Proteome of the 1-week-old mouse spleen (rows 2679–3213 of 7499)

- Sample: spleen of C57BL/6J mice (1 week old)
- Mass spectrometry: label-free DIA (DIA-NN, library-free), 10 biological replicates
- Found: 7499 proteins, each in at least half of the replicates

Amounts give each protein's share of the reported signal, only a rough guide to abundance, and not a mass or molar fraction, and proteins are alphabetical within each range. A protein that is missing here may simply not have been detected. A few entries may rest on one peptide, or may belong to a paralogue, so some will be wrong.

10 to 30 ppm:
- 4930447F04Rik
- Aaas
- Aamp
- Abcf3
- Abhd12
- Abhd16a
- Acrbp
- Acy1
- Adgre1
- Adgre5
- Adprs
- Adss1
- Akr1c13
- Aldh3a2
- Aldh4a1
- Aldh7a1
- Aldoart1
- Alg5
- Amph
- Aoc1
- Ap3d1
- Ap3m1
- Appl1
- Arfip1
- Arhgap45
- Arhgef6
- Arih1
- Armc1
- Arsb
- As3mt
- Asap1
- Atad2b
- Atg7
- Atl2
- Atp13a1
- Atp6v0c
- Atp8a1
- Atrx
- Atxn7l3b
- Auh
- Bcas3
- Bicd2
- Birc6
- Bles03
- Bola3
- Brix1
- Brox
- Bst2
- Btnl10
- Bysl
- C2cd6
- Cbl
- Ccdc12
- Ccdc43
- Ccdc9
- Ccna2
- Ccnk
- Cd38
- Cdc16
- Cdc23
- Cdc26
- Cdc34
- Cdc40
- Cdc73
- Cdk9
- Cdkn1b
- Cdkn2aip
- Cfap65
- Chaf1b
- Chchd4
- Chmp5
- Ciao1
- Cit
- Clasp2
- Clpx
- Cmc2
- Cnot2
- Cnpy3
- Cntnap2
- Coasy
- Col18a1
- Commd2
- Commd3
- Commd6
- Coro6
- Cox20
- Cpsf4
- Creld2
- Crtap
- Csf1r
- Csnk2a2
- Cst3
- Cstf2t
- Ctbp2
- Ctsh
- Cul4b
- Cul5
- Cwc22
- Cwf19l1
- Cybc1
- Dbn1
- Dcaf7
- Dctn5
- Dcx
- Derl1
- Dhodh
- Dhx36
- Dis3l2
- Dnajc13
- Dnmt3a
- Dock2
- Dock8
- Dpf2
- Dtd1
- Ebp
- Echdc1
- Edc3
- Eea1
- Eef2k
- Eefsec
- Efemp1
- Eif2ak1
- Eif2b2
- Emb
- Emc7
- Eml2
- Enoph1
- Esyt2
- Exoc2
- Exoc7
- Exoc8
- Exosc10
- Exosc2
- Exosc4
- Exosc5
- Fadd
- Fam151a
- Fbxo30
- Fcgrt
- Fkbp9
- Flot1
- Fmnl1
- Fmr1
- Fn3k
- Fnbp1
- Fto
- Fxr2
- Fyb1
- Gaa
- Gak
- Galns
- Galnt1
- Galnt2
- Gatd1
- Gba1
- Gch1
- Gfpt1
- Ggcx
- Gigyf2
- Gins4
- Gipc1
- Git1
- Gmds
- Gns
- Golga2
- Golph3
- Gp9
- Gpcpd1
- Gphn
- Gpkow
- Gpx3
- Gucy1a1
- Gvin1
- H1f10
- H2-Aa
- H2-Oa
- Hacd3
- Hbs1l
- Hccs
- Helb
- Hgsnat
- Hibch
- Hipk3
- Hipk4
- Hk3
- Hmmr
- Hnrnph3
- Hrg
- Hsd17b8
- Hsdl2
- Hspa1a
- Hspa1l
- Htt
- Iap
- Icam1
- Icam2
- Ikbkb
- Impa2
- Incenp
- Ints1
- Iqgap2
- Irf3
- Irgm1
- Itga5
- Itgad
- Itpr3
- Itsn1
- Iws1
- Kgd4
- Khdrbs3
- Kif15
- Kif2c
- Klc1
- Klf4
- Klhl31
- Krt7
- Kti12
- Lamtor1
- Lamtor4
- Lcp2
- Ldb1
- Letm1
- Limd1
- Llph
- Lnx1
- Lrrfip1
- Lsm12
- Lxn
- Ly6c1
- Lztfl1
- Mad1l1
- Mamdc4
- Man2a1
- Man2c1
- Mansc4
- Map1s
- Map2k7
- Map3k12
- Map3k20
- Mapk8ip2
- Mapk9
- Mapkapk2
- Mapre2
- Max
- Mbd3
- Mcrip1
- Mcu
- Mfap1a/Mfap1b
- Mfap2
- Mix23
- Mndal
- Morf4l1
- Mov10
- Mpc1
- Mre11
- Mrm3
- Mrpl17
- Mrpl22
- Mrpl38
- Mrpl46
- Mrpl47
- Mrps15
- Mrps16
- Mrps22
- Mrps23
- Mrps27
- Msi2
- mt-Co3
- Mtch1
- Mthfd2
- Mtmr3
- Mtx2
- Myo1e
- Myo1g
- Naa40
- Naaladl1
- Nagk
- Nanp
- Napg
- Nat2
- Naxd
- Ncam1
- Ncapd3
- Ncaph2
- Ncf4
- Ndufa1
- Ndufaf2
- Nefm
- Nek7
- Nelfa
- Nelfb
- Nelfcd
- Nfix
- Niban2
- Nipsnap3b
- Nit1
- Nme3
- Nmi
- Nmnat3
- Nol7
- Nop10
- Nosip
- Npepl1
- Nsdhl
- Nt5dc1
- Nt5dc2
- Nub1
- Nubp2
- Nucb2
- Numb
- Nup43
- Olfm4
- Or12e10
- Otud5
- Otulin
- Oxa1l
- P4ha1
- Paf1
- Paip2
- Paox
- Papola
- Papss1
- Parp9
- Pde6d
- Pdhx
- Pdia2
- Pdk3
- Pdlim2
- Pdlim3
- Pdpr
- Pelo
- Pex19
- Pfdn4
- Pfkfb2
- Phax
- Pigs
- Pik3r1
- Pip4k2b
- Pkn2
- Pla2g4a
- Plac8
- Plekhf2
- Plgrkt
- Plvap
- Plxnb2
- Pold3
- Pole4
- Polr1g
- Polr2d
- Polr2l
- Pon2
- Pop1
- Ppan
- Ppp1r12c
- Ppp4r3a
- Ppt2
- Prkcb
- Prkra
- Prp4k
- Ptcd3
- Ptdss2
- Ptk2
- Ptk2b
- Ptpn2
- Ptrhd1
- Pttg1ip
- Pum2
- Pum3
- Pus1
- Pyhin1
- Q80WR5 (UPF0688 protein C1orf174 homolog)
- Q8C3W1 (Uncharacterized protein C1orf198 homolog)
- Q9D937 (Uncharacterized protein C11orf98 homolog)
- Rab22a
- Rab27a
- Rab27b
- Rab32
- Rabgap1l
- Racgap1
- Rad51ap1
- Rap2b
- Rbbp5
- Rbm15
- Rbm26
- Rbm27
- Rbm4
- Rbm42
- Rbm5
- Rbm7
- Rbms1
- Retnlg
- Rfc1
- Rgcc
- Rhoc
- Rigi
- Rnaset2a/Rnaset2b
- Rnf114
- Rnf40
- Rpe
- Rpf2
- Rps6ka1
- Rraga
- Rragc
- Rrp9
- Rtf1
- Rufy1
- Safb2
- Sar1a
- Sash3
- Sbno1
- Scamp2
- Scamp3
- Sec11c
- Sec24d
- Selenoh
- Septin1
- Septin4
- Sh3glb2
- Sh3kbp1
- Shc1
- Sin3a
- Sirpa
- Sirt2
- Skap2
- Slc16a10
- Slc25a13
- Slc2a3
- Slco2a1
- Smap
- Smndc1
- Smpd4
- Smyd5
- Snrnp27
- Sntb2
- Snx27
- Snx9
- Sorbs3
- Spag9
- Spc24
- Specc1
- Spg21
- Spryd4
- Sqor
- Sra1
- Src
- Srp54c
- Ssbp2
- Ssna1
- Ssu72
- Stat3
- Stat6
- Stk26
- Strn3
- Stx4
- Stxbp3
- Sumo3
- Swi5
- Syf2
- Sympk
- Synm
- Taar5
- Tap1
- Tbcc
- Tbcd
- Tbcel
- Tbl1x
- Tbl2
- Tbl3
- Tfip11
- Tgm1
- Thoc6
- Thyn1
- Timp3
- Tinagl1
- Tjp1
- Tmem33
- Tmem35a
- Tmem9b
- Tnc
- Tnfaip8
- Tollip
- Tppp2
- Tprkb
- Trappc4
- Trappc5
- Trdn
- Trip13
- Trmt5
- Tspan13
- Tsr1
- Tsr2
- Tst
- Ttc33
- Ube4b
- Ubqln4
- Ubr7
- Ubxn7
- Uck1
- Uckl1
- Ufl1
- Ugdh
- Unc119b
- Usp24
- Utp15
- Utp18
- Utp20
- Utp3
- Vapb
- Vav1
- Vcpip1
- Vkorc1l1
- Vps36
- Vps4a
- Vti1a
- Was
- Wdfy1
- Wdr3
- Wdr33
- Wdr36
- Wdr91
- Wipf1
- Wtap
- Xab2
- Xpot
- Xrcc1
- Xrn1
- Yipf5
- Ylpm1
- Yme1l1
- Zbtb7a
- Zc3h11a
- Zfr
- Zmynd8
- Zw10
- Zwint